== 26S proteasome non-ATPase regulatory subunit 11 (PSMD11) in Macaca mulatta ==

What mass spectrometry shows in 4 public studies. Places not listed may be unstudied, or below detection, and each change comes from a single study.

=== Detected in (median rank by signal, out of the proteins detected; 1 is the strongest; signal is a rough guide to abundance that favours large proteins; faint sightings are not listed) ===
* adrenal gland	#970 of 7100 (1 study)
* pituitary gland	#1000 of 7200 (1 study)
* seminal plasma	#500 of 1600 (1 study)
* thymus	#1000 of 6800 (1 study)
* spleen	#1000 of 6400 (1 study)
* duodenum	#1100 of 5900 (1 study)
* pancreas	#1100 of 5300 (1 study)
* stomach	#1300 of 6600 (1 study)
* hippocampus	#1200 of 5800 (1 study)
* frontal pole	#1300 of 6000 (1 study)
* skin of back	#1200 of 5300 (1 study)
* cecum	#1400 of 6500 (1 study)
* supramarginal gyrus	#1400 of 6200 (1 study)
* liver	#1300 of 4900 (1 study)
* hypothalamus	#1400 of 6100 (1 study)
* superior temporal gyrus	#1500 of 6000 (1 study)
* kidney	#1500 of 5900 (1 study)
* aortic arch	#1400 of 4800 (1 study)
* lung	#1600 of 6200 (1 study)
* uterus	#1400 of 4800 (1 study)
* entorhinal cortex	#740 of 1300 (1 study)
* ovary	#1400 of 4400 (1 study)
* fallopian tube	#1700 of 6400 (1 study)
* thyroid gland	#1600 of 5000 (1 study)
* skeletal muscle	#1000 of 2000 (1 study)
* facial skin	#1400 of 3400 (1 study)
* femoral artery	#1500 of 3500 (1 study)
* ileocecum	#1900 of 5300 (1 study)
* carotid artery	#1900 of 4500 (1 study)
* femoral vein	#1800 of 3300 (1 study)
* heart	#2100 of 3300 (1 study)

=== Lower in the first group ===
* albumin-depleted amniotic fluid from pregnant rhesus macaques | gestation day 135 vs day 85 | 2× (n=7)